Title: etfA – Electron transfer flavoprotein subunit alpha in Pseudomonas putida [Q88F97]

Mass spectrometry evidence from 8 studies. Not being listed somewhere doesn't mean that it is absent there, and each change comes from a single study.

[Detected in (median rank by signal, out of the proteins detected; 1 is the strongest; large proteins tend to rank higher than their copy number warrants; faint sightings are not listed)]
• cultured cells: rank 130 of 2100 (8 studies, middle half 97 to 170)

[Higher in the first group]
• isoprenol vs no isoprenol [Pseudomonas putida KT2440 strain HGL0640 cultured in M9 glucose medium]: 1.7x (n=3)

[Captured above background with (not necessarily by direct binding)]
• PQQ6 probe vs native PQQ [Pseudomonas putida KT2440 cells labeled in situ and enriched on streptavidin]: 2x (n=4)
• PQQ2 probe vs native PQQ [Pseudomonas putida KT2440 cells labeled in situ and enriched on streptavidin]: 7.5x (n=4)
• PQQ4 probe vs native PQQ [Pseudomonas putida KT2440 cells labeled in situ and enriched on streptavidin]: 3.7x (n=4)